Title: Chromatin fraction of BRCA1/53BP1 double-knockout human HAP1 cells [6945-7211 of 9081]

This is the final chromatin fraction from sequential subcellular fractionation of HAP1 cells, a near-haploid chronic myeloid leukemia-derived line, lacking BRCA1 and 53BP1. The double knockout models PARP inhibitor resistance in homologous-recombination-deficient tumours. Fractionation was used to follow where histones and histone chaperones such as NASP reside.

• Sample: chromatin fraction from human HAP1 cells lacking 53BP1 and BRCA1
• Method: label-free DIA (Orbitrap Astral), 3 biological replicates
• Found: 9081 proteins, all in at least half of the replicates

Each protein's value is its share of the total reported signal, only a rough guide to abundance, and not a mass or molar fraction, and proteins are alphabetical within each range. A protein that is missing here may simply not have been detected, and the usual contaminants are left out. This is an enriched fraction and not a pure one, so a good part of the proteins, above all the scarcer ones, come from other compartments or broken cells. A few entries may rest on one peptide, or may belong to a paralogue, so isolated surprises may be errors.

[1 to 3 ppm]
gene	description	known location
ABAT	4-aminobutyrate aminotransferase, mitochondrial	mitochondrion
ABHD5	1-acylglycerol-3-phosphate O-acyltransferase ABHD5	cytoplasm and lipid droplet
ADARB1	Double-stranded RNA-specific editase 1	nucleus and nucleolus
ADAT3	Probable inactive tRNA-specific adenosine deaminase-like protein 3	
AFG1L	AFG1-like ATPase	mitochondrion
AGA	N(4)-(beta-N-acetylglucosaminyl)-L-asparaginase	lysosome
ALKBH3	Alpha-ketoglutarate-dependent dioxygenase alkB homolog 3	nucleus and cytoplasm
AMDHD2	N-acetylglucosamine-6-phosphate deacetylase	
ANKRD12	Ankyrin repeat domain-containing protein 12	nucleus
ANKRD13D	Ankyrin repeat domain-containing protein 13D	cell membrane and late endosome
ANKRD27	Ankyrin repeat domain-containing protein 27	early endosome and late endosome
AP4B1	AP-4 complex subunit beta-1	Golgi
ARHGEF17	Rho guanine nucleotide exchange factor 17	
ARRDC1	Arrestin domain-containing protein 1	cell membrane
ATAT1	Alpha-tubulin N-acetyltransferase 1	cytoplasm and membrane
ATP8B2	Phospholipid-transporting ATPase ID	cell membrane and endoplasmic reticulum
BCAS3	BCAS3 microtubule associated cell migration factor	nucleus and cytoplasm
BNIP2	BCL2/adenovirus E1B 19 kDa protein-interacting protein 2	cytoplasm and perinuclear region
C15orf61	Uncharacterized protein C15orf61	secreted
C1QL1	C1q-related factor	secreted
C7orf25	UPF0415 protein C7orf25	
CA13	Carbonic anhydrase 13	
CA8	Carbonic anhydrase-related protein	
CAMK4	Calcium/calmodulin-dependent protein kinase type IV	cytoplasm and nucleus
CASTOR2	Cytosolic arginine sensor for mTORC1 subunit 2	cytoplasm and cytosol
CCDC117	Coiled-coil domain-containing protein 117	cytoplasm and cytoskeleton
CCND2	G1/S-specific cyclin-D2	nucleus and cytoplasm
CD302	CD302 antigen	membrane and cell projection
CDC25B	M-phase inducer phosphatase 2	cytoplasm and cytoskeleton
CDC6	Cell division control protein 6 homolog	nucleus and cytoplasm
CENPO	Centromere protein O	nucleus and chromosome
CISD3	CDGSH iron-sulfur domain-containing protein 3, mitochondrial	mitochondrion
CLEC2B	C-type lectin domain family 2 member B	cell membrane and Golgi
CNKSR3/CNK3/IPCEF1	Connector enhancer of kinase suppressor of ras 3	cytoplasm and apical cell membrane
CNNM2	Metal transporter CNNM2	cell membrane
CNOT6L	CCR4-NOT transcription complex subunit 6-like	cytoplasm and nucleus
CNPY4	Protein canopy homolog 4	secreted
CNTLN	Centlein	cytoplasm and cytoskeleton
COLGALT2	Procollagen galactosyltransferase 2	endoplasmic reticulum
COMMD10	COMM domain-containing protein 10	cytoplasm and nucleus
CRACR2A	EF-hand calcium-binding domain-containing protein 4B	cytoplasm and cytoskeleton
CRTC1	CREB-regulated transcription coactivator 1	cytoplasm and nucleus
CTSV	Cathepsin L2	lysosome
CTTNBP2	Cortactin-binding protein 2	cytoplasm and cell cortex
CTU1	Cytoplasmic tRNA 2-thiolation protein 1	cytoplasm
CYB561	Transmembrane ascorbate-dependent reductase CYB561	cytoplasmic vesicle and secretory vesicle
DECR2	Peroxisomal 2,4-dienoyl-CoA reductase [(3E)-enoyl-CoA-producing]	peroxisome
DNA2	DNA replication ATP-dependent helicase/nuclease DNA2	nucleus and mitochondrion
DNAAF2	Protein kintoun	cytoplasm and dynein axonemal particle
DNAJC4	DnaJ homolog subfamily C member 4	membrane
DNAL4	Dynein axonemal light chain 4	cytoplasm and cytoskeleton
DNMBP	Dynamin-binding protein	cytoplasm and Golgi
DPP8	Dipeptidyl peptidase 8	cytoplasm
DPY19L4	Probable C-mannosyltransferase DPY19L4	membrane
DSTYK	Dual serine/threonine and tyrosine protein kinase	cytoplasm and cell membrane
DYNLT3	Dynein light chain Tctex-type 3	nucleus and cytoplasm
E4F1	Transcription factor E4F1	nucleus and nucleoplasm
EIF5A2	Eukaryotic translation initiation factor 5A-2	cytoplasm and nucleus
ELF2	ETS-related transcription factor Elf-2	nucleus
ELFN1	Protein ELFN1	membrane and cell projection
ELP4	Elongator complex protein 4	cytoplasm and nucleus
EME1	Structure-specific endonuclease subunit EME1	nucleus and nucleolus
EXO1	Exonuclease 1	nucleus
FAM111A	Serine protease FAM111A	nucleus and chromosome
FAM169A	Soluble lamin-associated protein of 75 kDa	nucleus
FAM171A2	Protein FAM171A2	membrane
FAM204A	Protein FAM204A	
FAM76A	Protein FAM76A	
FAM83H	Protein FAM83H	cytoplasm and cytoskeleton
FANCG	Fanconi anemia group G protein	nucleus and cytoplasm
FASTKD3	FAST kinase domain-containing protein 3, mitochondrial	mitochondrion
FBLIM1	Filamin-binding LIM protein 1	cell junction and focal adhesion
FBN2	Fibrillin-2	secreted and extracellular space
FBXO42	F-box only protein 42	
FBXW8	F-box/WD repeat-containing protein 8	cytoplasm and perinuclear region
FGF2	Fibroblast growth factor 2	secreted and nucleus
FHIT	Bis(5'-adenosyl)-triphosphatase	cytoplasm and mitochondrion
FOXRED2	FAD-dependent oxidoreductase domain-containing protein 2	endoplasmic reticulum
GAN	Gigaxonin	cytoplasm and cytoskeleton
GATAD1	GATA zinc finger domain-containing protein 1	nucleus
GMFG	Glia maturation factor gamma	
GPSM1	G-protein-signaling modulator 1	cytoplasm and cytosol
GPSM2	G-protein-signaling modulator 2	cytoplasm and cell cortex
GREB1L/GREB1	GREB1-like protein	membrane
HASPIN	Serine/threonine-protein kinase haspin	nucleus and chromosome
HMGXB3	HMG domain-containing protein 3	nucleus
HOMEZ	Homeobox and leucine zipper protein Homez	nucleus
HOOK2	Protein Hook homolog 2	cytoplasm and cytoskeleton
HSD11B2	11-beta-hydroxysteroid dehydrogenase type 2	microsome and endoplasmic reticulum
IFT88	Intraflagellar transport protein 88 homolog	cytoplasm and cytoskeleton
IL1RAP	Interleukin-1 receptor accessory protein	cell membrane and secreted
IMPACT	Protein IMPACT	cytoplasm
INPP5F	Phosphatidylinositide phosphatase SAC2	membrane and clathrin-coated pit
IQCB1	IQ calmodulin-binding motif-containing protein 1	cytoplasm and cytoskeleton
IRF5	Interferon regulatory factor 5	cytoplasm and nucleus
KBTBD4	Kelch repeat and BTB domain-containing protein 4	
KCTD18	BTB/POZ domain-containing protein KCTD18	
KCTD9	BTB/POZ domain-containing protein KCTD9	
KIAA0930	Uncharacterized protein KIAA0930	
KLHL42	Kelch-like protein 42	cytoplasm and cytoskeleton
KLHL9	Kelch-like protein 9	
KRIT1	Krev interaction trapped protein 1	cytoplasm and cytoskeleton
KXD1	KxDL motif-containing protein 1	lysosome
KYAT1	Kynurenine--oxoglutarate transaminase 1	cytoplasm and cytosol
LAGE3	EKC/KEOPS complex subunit LAGE3	cytoplasm and nucleus
LARP1B	La-related protein 1B	
LETM2	LETM1 domain-containing protein LETM2, mitochondrial	mitochondrion
LIN9	Protein lin-9 homolog	nucleus and nucleoplasm
LPIN3	Phosphatidate phosphatase LPIN3	nucleus
LYZ	Lysozyme C	secreted
LZTR1	Leucine-zipper-like transcriptional regulator 1	endomembrane system and recycling endosome
MALT1	Mucosa-associated lymphoid tissue lymphoma translocation protein 1	cytoplasm and perinuclear region
MAN2A2	Alpha-mannosidase 2x	Golgi
MAP3K2	Mitogen-activated protein kinase kinase kinase 2	cytoplasm and nucleus
MCOLN2	Mucolipin-2	cell membrane and late endosome membrane
MEF2C	Myocyte-specific enhancer factor 2C	nucleus and cytoplasm
MFSD12	Major facilitator superfamily domain-containing protein 12	melanosome membrane and lysosome
MFSD4B	Sodium-dependent glucose transporter 1	apical cell membrane
MFSD6	Major facilitator superfamily domain-containing protein 6	membrane
MIGA1	Mitoguardin 1	mitochondrion
MINDY2	Ubiquitin carboxyl-terminal hydrolase MINDY-2	
MKNK1	MAP kinase-interacting serine/threonine-protein kinase 1	cytoplasm and nucleus
MOSPD3	Motile sperm domain-containing protein 3	membrane
MSANTD2	Myb/SANT-like DNA-binding domain-containing protein 2	
MT-ATP8	ATP synthase F(0) complex subunit 8	mitochondrion
MTERF1	Transcription termination factor 1, mitochondrial	mitochondrion
MTMR10	Myotubularin-related protein 10	
MTMR3/MTMR4	Phosphatidylinositol-3,5-bisphosphate 3-phosphatase MTMR3	cytoplasm and cytosol
MYO1E	Unconventional myosin-Ie	cytoplasm and cytoskeleton
MYO9B	Unconventional myosin-IXb	cytoplasm and cell cortex
MYRIP	Rab effector MyRIP	cytoplasm and perinuclear region
N4BP2	NEDD4-binding protein 2	cytoplasm
NAA16	N-alpha-acetyltransferase 16, NatA auxiliary subunit	
NAALAD2	N-acetylated-alpha-linked acidic dipeptidase 2	cell membrane
NAGPA	N-acetylglucosamine-1-phosphodiester alpha-N-acetylglucosaminidase	Golgi
NCOA3	Nuclear receptor coactivator 3	cytoplasm and nucleus
NFE2L1	Endoplasmic reticulum membrane sensor NFE2L1	endoplasmic reticulum and nucleus
NHSL2	NHS-like protein 2	
NKAPD1	Uncharacterized protein NKAPD1	
NKIRAS1	NF-kappa-B inhibitor-interacting Ras-like protein 1	cytoplasm
NOL3	Nucleolar protein 3	nucleus and nucleolus
NRBF2	Nuclear receptor-binding factor 2	nucleus and cytoplasm
NSG1	Neuronal vesicle trafficking-associated protein 1	membrane and Golgi
NTAQ1	Protein N-terminal glutamine amidohydrolase	cytoplasm and cytosol
OGFOD2	2-oxoglutarate and iron-dependent oxygenase domain-containing protein 2	
OGFRL1	Opioid growth factor receptor-like protein 1	
OTUD7B	OTU domain-containing protein 7B	cytoplasm and nucleus
OTULINL	Inactive ubiquitin thioesterase OTULINL	cytoplasm and endoplasmic reticulum
PACS2	Phosphofurin acidic cluster sorting protein 2	endoplasmic reticulum and mitochondrion
PANK2/PANK3/PANK1	Pantothenate kinase 2, mitochondrial	mitochondrion and nucleus
PANK3	Pantothenate kinase 3	cytoplasm
PCMTD2	Protein-L-isoaspartate O-methyltransferase domain-containing protein 2	cytoplasm
PCNX3	Pecanex-like protein 3	membrane
PDP2	[Pyruvate dehydrogenase [acetyl-transferring]]-phosphatase 2, mitochondrial	mitochondrion
PECR	Peroxisomal trans-2-enoyl-CoA reductase	peroxisome
PGK2	Phosphoglycerate kinase 2	cytoplasm
PGM2L1	Glucose 1,6-bisphosphate synthase	cytoplasm and cytosol
PIK3AP1	Phosphoinositide 3-kinase adapter protein 1	cytoplasm and cell membrane
PLA2G15	Lysosomal phospholipase A and acyltransferase	lysosome and secreted
PLD5	Inactive phospholipase D5	membrane
PLEKHF2	Pleckstrin homology domain-containing family F member 2	early endosome membrane and endoplasmic reticulum
PLEKHG4B	Pleckstrin homology domain-containing family G member 4B	basal cell membrane and cell junction
POLR3GL	DNA-directed RNA polymerase III subunit RPC7-like	nucleus
POLR3K	DNA-directed RNA polymerase III subunit RPC10	nucleus
PPIP5K1	Inositol hexakisphosphate and diphosphoinositol-pentakisphosphate kinase 1	cytoplasm and cytosol
PPP1R11	E3 ubiquitin-protein ligase PPP1R11	
PRAMEF19/PRAMEF18/PRAMEF22	PRAME family member 19	
PRKAA2	5'-AMP-activated protein kinase catalytic subunit alpha-2	cytoplasm and nucleus
PRKD3	Serine/threonine-protein kinase D3	cytoplasm and membrane
PSEN2	Presenilin-2	endoplasmic reticulum and Golgi
PTPN14	Tyrosine-protein phosphatase non-receptor type 14	cytoplasm and cytoskeleton
PUS10	tRNA pseudouridine synthase Pus10	nucleus and cytoplasm
RAB36	Ras-related protein Rab-36	Golgi
RABGAP1L	Rab GTPase-activating protein 1-like	cytoplasmic vesicle and early endosome
RASSF8	Ras association domain-containing protein 8	
RBBP9	Serine hydrolase RBBP9	
RC3H1	Roquin-1	cytoplasm and p-body
RCBTB1	RCC1 and BTB domain-containing protein 1	nucleus
REL	Proto-oncogene c-Rel	nucleus
REST	RE1-silencing transcription factor	nucleus and cytoplasm
RFX7	DNA-binding protein RFX7	nucleus
RIMKLB	Beta-citrylglutamate synthase B	cytoplasm
RNF14	E3 ubiquitin-protein ligase RNF14	cytoplasm and nucleus
RNFT1	E3 ubiquitin-protein ligase RNFT1	endoplasmic reticulum
RPGRIP1L	Protein fantom	cytoplasm and cytoskeleton
RRAGD	Ras-related GTP-binding protein D	cytoplasm and nucleus
RRN3	RNA polymerase I-specific transcription initiation factor RRN3	nucleus and nucleolus
SAMD8	Sphingomyelin synthase-related protein 1	endoplasmic reticulum
SEPHS2	Selenide, water dikinase 2	
SERINC3	Serine incorporator 3	cell membrane and Golgi
SETD1B	Histone-lysine N-methyltransferase SETD1B	nucleus and chromosome
SFR1	Swi5-dependent recombination DNA repair protein 1 homolog	nucleus
SH3BP5L	SH3 domain-binding protein 5-like	
SHB	SH2 domain-containing adapter protein B	cytoplasm and cell membrane
SLC25A44	Solute carrier family 25 member 44	mitochondrion
SLC26A2	Sulfate transporter	cell membrane and apical cell membrane
SLC2A8	Solute carrier family 2, facilitated glucose transporter member 8	cell membrane and cytoplasmic vesicle membrane
SLC46A1	Proton-coupled folate transporter	cell membrane and apical cell membrane
SLX4IP	Protein SLX4IP	
SMIM20	Small integral membrane protein 20	mitochondrion and secreted
SMPDL3B	Acid sphingomyelinase-like phosphodiesterase 3b	secreted and cell membrane
SMTN	Smoothelin	cytoplasm and cytoskeleton
SMYD2	N-lysine methyltransferase SMYD2	cytoplasm and cytosol
SNAPC4	snRNA-activating protein complex subunit 4	nucleus
SNAPIN	SNARE-associated protein Snapin	membrane and cytoplasm
SNRNP25	U11/U12 small nuclear ribonucleoprotein 25 kDa protein	nucleus
SOCS2	Suppressor of cytokine signaling 2	cytoplasm
SP2	Transcription factor Sp2	nucleus
SS18L1	Calcium-responsive transactivator	nucleus and chromosome
SSH1	Protein phosphatase Slingshot homolog 1	cytoplasm and cytoskeleton
STAT6	Signal transducer and activator of transcription 6	cytoplasm and nucleus
SUSD5	Sushi domain-containing protein 5	membrane
SYNM	Synemin	cytoplasm and cytoskeleton
SYT11	Synaptotagmin-11	cytoplasmic vesicle membrane and perikaryon
TADA2B	Transcriptional adapter 2-beta	nucleus
TAF1B	TATA box-binding protein-associated factor RNA polymerase I subunit B	nucleus and nucleolus
TAGLN3	Transgelin-3	
TATDN3	Deoxyribonuclease TATDN3	nucleus
TBC1D1	TBC1 domain family member 1	nucleus
TBC1D22A	TBC1 domain family member 22A	
TBC1D2B	TBC1 domain family member 2B	early endosome
TBX1	T-box transcription factor TBX1	nucleus
TCP11L1	T-complex protein 11-like protein 1	
TECPR1	Tectonin beta-propeller repeat-containing protein 1	cytoplasmic vesicle and autophagosome membrane
TET2	Methylcytosine dioxygenase TET2	nucleus and chromosome
TFEB	Transcription factor EB	nucleus and cytoplasm
TIGD5	Tigger transposable element-derived protein 5	nucleus
TMEM187	Transmembrane protein 187	membrane
TMEM218	Transmembrane protein 218	membrane and cell projection
TMEM242	Transmembrane protein 242	mitochondrion
TMEM50A	Transmembrane protein 50A	membrane
TMEM59	Transmembrane protein 59	late endosome membrane and lysosome
TNFSF9	Tumor necrosis factor ligand superfamily member 9	membrane
TPST2	Protein-tyrosine sulfotransferase 2	Golgi
TRAF4	TNF receptor-associated factor 4	cytoplasm and nucleus
TRAPPC10	Trafficking protein particle complex subunit 10	Golgi
TRNAU1AP	tRNA selenocysteine 1-associated protein 1	nucleus and cytoplasm
TROAP	Tastin	cytoplasm
TSPAN15	Tetraspanin-15	cell membrane and late endosome membrane
UEVLD	Ubiquitin-conjugating enzyme E2 variant 3	
UNC13B/UNC13A	Protein unc-13 homolog B	cytoplasm and membrane
URGCP	Up-regulator of cell proliferation	cytoplasm and nucleus
USP32	Ubiquitin carboxyl-terminal hydrolase 32	Golgi
VANGL2	Vang-like protein 2	cell membrane
VHL	von Hippel-Lindau disease tumor suppressor	cytoplasm and cell membrane
VSNL1	Visinin-like protein 1	
VWA1	von Willebrand factor A domain-containing protein 1	secreted and extracellular space
WASHC2C	WASH complex subunit 2C	early endosome membrane and cell membrane
WDR7	WD repeat-containing protein 7	
XPR1	Solute carrier family 53 member 1	cell membrane
XRCC3	DNA repair protein XRCC3	nucleus and cytoplasm
YBX2	Y-box-binding protein 2	cytoplasm and nucleus
ZDHHC2	Palmitoyltransferase ZDHHC2	postsynaptic density and postsynaptic recycling endosome membrane
ZEB1	Zinc finger E-box-binding homeobox 1	nucleus
ZER1	Protein zer-1 homolog	
ZFAND1	AN1-type zinc finger protein 1	cytoplasm and stress granule
ZFP36L2	mRNA decay activator protein ZFP36L2	nucleus and cytoplasm
ZFYVE1	Zinc finger FYVE domain-containing protein 1	Golgi and endoplasmic reticulum
ZNF202	Zinc finger protein 202	nucleus
ZNF219	Zinc finger protein 219	nucleus
ZNF330	Zinc finger protein 330	nucleus and nucleolus
ZNF358	Zinc finger protein 358	nucleus
ZNF496	Zinc finger protein 496	nucleus
ZNF655	Zinc finger protein 655	nucleus
ZNF770	Zinc finger protein 770	nucleus
ZNG1B/ZNG1A/ZNG1C/…	Zinc-regulated GTPase metalloprotein activator 1B	nucleus
ZNHIT2	Zinc finger HIT domain-containing protein 2	